Bos taurus Serpin domain-containing protein (A0A3Q1MGZ6)

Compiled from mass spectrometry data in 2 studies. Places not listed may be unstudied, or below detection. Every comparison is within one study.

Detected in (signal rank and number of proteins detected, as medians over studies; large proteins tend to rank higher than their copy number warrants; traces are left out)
  milk  rank 180 of 400 (1 study)
  kefir (microbial community with Bos taurus)  rank 220 of 390 (1 study)

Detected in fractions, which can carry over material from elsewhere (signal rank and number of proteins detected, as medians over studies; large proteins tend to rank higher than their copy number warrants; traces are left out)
  milk, extracellular vesicles  rank 64 of 490 (1 study)